Saccharomyces cerevisiae RPL23A – Large ribosomal subunit protein uL14A

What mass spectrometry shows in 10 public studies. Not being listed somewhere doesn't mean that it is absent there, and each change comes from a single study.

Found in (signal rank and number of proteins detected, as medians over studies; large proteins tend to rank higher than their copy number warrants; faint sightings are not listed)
- yeast bread (Triticum aestivum with Saccharomyces cerevisiae)  rank 310 of 1400 (1 study)

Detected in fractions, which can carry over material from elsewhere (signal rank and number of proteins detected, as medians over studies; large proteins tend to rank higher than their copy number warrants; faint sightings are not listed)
- cultured cells, ribosomes  rank 14 of 1900 (1 study)
- cultured cells, nucleus  rank 140 of 3400 (1 study)
- cultured cells, chromatin  rank 240 of 4600 (1 study)
- cultured cells, carbonate-washed membranes  rank 260 of 2900 (1 study)
- cultured cells, vacuolar membrane  rank 250 of 2600 (1 study)
- cultured cells, crude membranes  rank 340 of 3500 (1 study)
- cultured cells, vacuoles  rank 330 of 1200 (1 study)

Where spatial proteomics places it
- ribosome  yeast cells

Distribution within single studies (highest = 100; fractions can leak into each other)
- fractions of cultured cells: carbonate-washed membranes 100, crude membranes 74, whole 34, ER membranes, Rtn1 immunoisolation 29

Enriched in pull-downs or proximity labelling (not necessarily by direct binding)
- Prp43-TAP pull-down vs untagged control pull-down — TAP pull-downs from Saccharomyces cerevisiae BY4741 cells grown in YPD — 10x (n=4)

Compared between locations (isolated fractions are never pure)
- Elo3-isolated ER membranes vs whole cell lysate — Saccharomyces cerevisiae cells expressing Elo3 bait grown in SCD complete medium — 2.5x higher (n=3)
- Rtn1-isolated ER membranes vs whole cell lysate — Saccharomyces cerevisiae cells expressing Rtn1 bait grown in SCD complete medium — 2.6x higher (n=3)